IRAK1 (Interleukin-1 receptor-associated kinase 1) in Homo sapiens (entries 1 to 151 of 303)

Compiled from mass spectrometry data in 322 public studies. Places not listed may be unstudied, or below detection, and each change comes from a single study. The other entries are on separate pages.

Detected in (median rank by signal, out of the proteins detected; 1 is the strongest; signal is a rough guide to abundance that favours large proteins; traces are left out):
143B cells — no. 1500 of 4500 (1 study)
HEK293A cells — no. 1500 of 4400 (1 study)
MDA-MB-468 cells — no. 1900 of 6700 (3 studies, 1700 to 2600)
gingival fibroblasts (Homo sapiens with Human alphaherpesvirus 1) — no. 1800 of 5200 (1 study)
HCCLM3 cells — no. 2200 of 5800 (1 study)
K029A cells — no. 2300 of 6300 (1 study)
1321N1 cells — no. 3100 of 11000 (1 study)
QBI-293 cells — no. 2500 of 7000 (1 study)
OE33 cells — no. 2200 of 5500 (1 study)
MEG-01 cells — no. 2700 of 7400 (1 study)
BT-549 cells — no. 2700 of 7000 (3 studies, 1800 to 4000)
UM-UC-3 cells — no. 2400 of 5200 (1 study)
OECM-1 cells — no. 2800 of 6700 (1 study)
skeletal muscle fibers — no. 1900 of 3200 (1 study)
jejunal enteroids — no. 2800 of 6700 (1 study)
blood — no. 2000 of 3400 (1 study)
PSN1 cells — no. 3300 of 8900 (1 study)
Flp-In 293 cells — no. 3200 of 7700 (1 study)
cultured cancer cells — no. 3300 of 8300 (1 study)
DKFZ-BT66 cells — no. 2800 of 5700 (1 study)
SW480 and SW620 cells — no. 2200 of 3700 (1 study)
HEK293 Flp-In cells — no. 3400 of 8400 (1 study)
NCI-H929 cells — no. 3400 of 8500 (1 study)
U2OS cells — no. 3200 of 7400 (7 studies, 1800 to 4800)
cancer cell lines — no. 3000 of 6600 (1 study)
H1299 cells — no. 2900 of 5900 (2 studies, 2500 to 3200)
HT-29 cells — no. 3600 of 9100 (3 studies, 3300 to 4200)
SaOS-2 cells — no. 3100 of 7000 (1 study)
LM2 cells — no. 3200 of 7100 (1 study)
HEK293 cells — no. 3200 of 7100 (30 studies, middle half 2500 to 3600)
Flp-In T-REx 293 cells — no. 3600 of 8300 (1 study)
pelvis bone marrow — no. 2900 of 5500 (1 study)
T-REx-293 cells — no. 3300 of 7100 (2 studies, 2500 to 4100)
HL-60 cells — no. 2900 of 5500 (4 studies, 2000 to 3300)
HEK293T cells — no. 3100 of 6300 (28 studies, middle half 2600 to 3600)
NCI-H1975 cells — no. 3600 of 7900 (1 study)
germinal vesicle oocytes — no. 3100 of 6000 (1 study)
pancreatic cancer cells — no. 3400 of 7000 (2 studies)
D283 Med cells — no. 3900 of 9600 (1 study)
SW480 cells — no. 3700 of 8200 (4 studies, 3400 to 4500)
AsPC-1 cells — no. 3000 of 5300 (2 studies, 2500 to 3500)
H441 cells — no. 3600 of 7700 (2 studies, 3400 to 3800)
MOLM-13 cells — no. 3300 of 6600 (2 studies, 1600 to 5100)
SK-MEL-147 cells — no. 3700 of 8000 (1 study)
RCC4 cells — no. 3300 of 6300 (1 study)
A375 cells — no. 3300 of 6500 (8 studies, middle half 3100 to 3600)
VCaP cells — no. 3500 of 7100 (1 study)
LS180 cells — no. 4400 of 11000 (1 study)
skeletal muscle — no. 3000 of 5100 (1 study)
SNU-C5 cells (Homo sapiens with Escherichia coli) — no. 4000 of 9100 (1 study)
NCI-H1568 cells — no. 3600 of 7200 (1 study)
HBEC3-KT cells — no. 2900 of 4600 (1 study)
SNU-C5 cells — no. 3800 of 8000 (1 study)
DKFZ-BT40 cells — no. 3200 of 5600 (1 study)
MIA PaCa-2 cells — no. 3400 of 6500 (6 studies, 2300 to 4300)
VL-17A cells — no. 3400 of 6100 (1 study)
SNU-387 cells — no. 3400 of 6300 (2 studies, 2500 to 4300)
breast tumor — no. 2700 of 4100 (1 study)
LNCaP cells — no. 3400 of 6300 (4 studies, 1400 to 4400)
hepatic stellate cells — no. 3500 of 6400 (1 study)
A549 cells (Homo sapiens with Simian adenovirus Y25 with Severe acute respiratory syndrome coronavirus 2) — no. 3500 of 6400 (1 study)
LS1034 cells — no. 3900 of 7900 (1 study)
THP-1 cells — no. 3100 of 5100 (4 studies, 1200 to 4100)
MDA-MB-231-LM2 cells — no. 3300 of 5600 (1 study)
K562 cells — no. 3700 of 7000 (17 studies, middle half 3300 to 4400)
A549-ACE2 cells — no. 3200 of 5100 (1 study)
HAP1 cells — no. 3800 of 7200 (7 studies, 3400 to 4700)
A549 cells (Homo sapiens with Human adenovirus C serotype 5) — no. 3400 of 5600 (1 study)
NCI-H660 cells — no. 4400 of 9500 (1 study)
A549-ACE2 cells (Homo sapiens with Severe acute respiratory syndrome coronavirus 2) — no. 3300 of 5200 (1 study)
HMy2.C1R cells — no. 4000 of 7700 (1 study)
colorectal cancer organoids — no. 3600 of 6300 (2 studies, 3200 to 4100)
Calu-3 cells (Homo sapiens with Severe acute respiratory syndrome coronavirus 2) — no. 3500 of 5700 (2 studies, 2700 to 4300)
2-cell embryo — no. 3600 of 6100 (1 study)
KBM-7 cells — no. 4000 of 7500 (1 study)
BLM cells — no. 4100 of 7700 (1 study)
Panc-1 cells — no. 3800 of 6600 (5 studies, 3500 to 5500)
BT-20 cells — no. 4200 of 8100 (1 study)
U251 cells — no. 3800 of 6600 (2 studies, 2700 to 4900)
RKO cells — no. 3800 of 6600 (4 studies, 2800 to 4400)
LPS141 cells — no. 4300 of 8200 (1 study)
U-937 cells — no. 3800 of 6500 (2 studies, 3200 to 4500)
SK-MEL-28 cells — no. 4900 of 11000 (1 study)
MCF7 and T47D cells — no. 4100 of 7400 (1 study)
OCI-Ly1 cells — no. 4300 of 7900 (1 study)
SK-BR-3 cells — no. 3600 of 5600 (1 study)
MDA-MB-231 cells — no. 4400 of 8200 (6 studies, 2700 to 4700)
SH-SY5Y cells — no. 4600 of 8900 (4 studies, 4100 to 6200)
MD55A3 cells — no. 4200 of 7700 (1 study)
osteosarcoma cells — no. 4100 of 7100 (1 study)
kidney tubular epithelial cells — no. 4700 of 9200 (1 study)
MCF10A cells — no. 3900 of 6500 (2 studies, 3900 to 4000)
HCT116 cells — no. 4400 of 8100 (8 studies, middle half 3900 to 4900)
MV4-11 cells — no. 4500 of 8400 (2 studies, 4400 to 4500)
EBC-1 cells — no. 4100 of 7100 (1 study)
SW1463 cells — no. 4500 of 8600 (1 study)
MCF-7 cells — no. 4200 of 7500 (12 studies, middle half 3600 to 4500)
T47D cells — no. 3700 of 5600 (1 study)
giant cell tumor of bone cells — no. 4100 of 7000 (1 study)
HEK293T cells (Homo sapiens with Severe acute respiratory syndrome coronavirus 2) — no. 3600 of 5200 (1 study)
ML-2 cells — no. 3800 of 5800 (1 study)
lymphoma cell lines — no. 4800 of 9100 (1 study)
RS4;11 cells — no. 3800 of 5800 (1 study)
KM12C cells — no. 4100 of 6800 (1 study)
A431 cells — no. 4500 of 8000 (2 studies, 4100 to 5000)
OPM-2 cells — no. 4600 of 8100 (1 study)
JJN-3 cells — no. 4700 of 8400 (1 study)
KM12SM cells — no. 4100 of 6700 (1 study)
glioma stem cells — no. 4700 of 8500 (2 studies, 3100 to 6300)
bone marrow mesenchymal stem cells — no. 4300 of 7100 (1 study)
LM3 cells — no. 3700 of 5300 (1 study)
H460 cells — no. 4100 of 6500 (1 study)
NB1 cells — no. 4700 of 8300 (2 studies, 4300 to 5000)
vertebra bone marrow — no. 3800 of 5400 (1 study)
SUM159PT cells — no. 4200 of 6800 (2 studies, 3700 to 4700)
Mono-Mac-6 cells — no. 4000 of 6000 (1 study)
colorectal tumor — no. 5100 of 10000 (1 study)
IMR-90 cells — no. 4400 of 7500 (1 study)
MRC-5 cells (Homo sapiens with Simian adenovirus Y25 with Severe acute respiratory syndrome coronavirus 2) — no. 4000 of 5900 (1 study)
RC-K8 cells — no. 4600 of 7800 (1 study)
PLB-985 cells — no. 4000 of 5900 (1 study)
NB4 cells — no. 4000 of 6000 (1 study)
HaCaT cells — no. 4700 of 8400 (3 studies, 4500 to 5100)
glioblastoma cells — no. 4800 of 8700 (2 studies, 4300 to 5400)
A549 cells — no. 4500 of 7500 (13 studies, middle half 4200 to 4600)
HepG2 cells — no. 4700 of 8200 (4 studies, 1900 to 5100)
MM.1S cells — no. 4400 of 7000 (3 studies, 3700 to 4600)
hTERT RPE-1 cells — no. 4600 of 7800 (2 studies, 4200 to 5100)
MRC-5 cells — no. 4000 of 5900 (1 study)
HT-1080 cells — no. 4800 of 8500 (2 studies, 4800 to 4900)
TIG-3 cells — no. 4300 of 6700 (1 study)
white matter — no. 4400 of 6900 (1 study)
MelJuSo cells — no. 4300 of 6700 (1 study)
liver sinusoidal endothelial cells — no. 4300 of 6800 (1 study)
HMC3 cells — no. 4800 of 8200 (1 study)
lung adenocarcinoma cells — no. 4400 of 7100 (2 studies, 3800 to 5100)
SW620 cells — no. 4500 of 7300 (2 studies, 4000 to 5100)
colon cancer cells — no. 4100 of 6100 (1 study)
prostate cancer cells — no. 5200 of 9600 (1 study)
cancer-associated fibroblasts — no. 4400 of 6700 (2 studies, 4000 to 4700)
PC-3 cells — no. 4500 of 7200 (6 studies, 2500 to 5000)
ARPE-19 cells — no. 4900 of 8300 (1 study)
osteoblasts — no. 4500 of 7100 (1 study)
CD8+ CAR-T cells — no. 4300 of 6400 (1 study)
kidney endothelial cells — no. 5100 of 8500 (1 study)
A-498 cells — no. 4700 of 7400 (1 study)
jejunal mucosa — no. 4400 of 6400 (1 study)
A549 cells (Homo sapiens with Influenza A virus) — no. 5200 of 8800 (2 studies, 4800 to 5700)
HaCaT cells (Homo sapiens with Human alphaherpesvirus 1) — no. 4500 of 6600 (1 study)
liver metastasis — no. 4700 of 7000 (1 study)
sperm — no. 4600 of 6800 (2 studies, 3300 to 5900)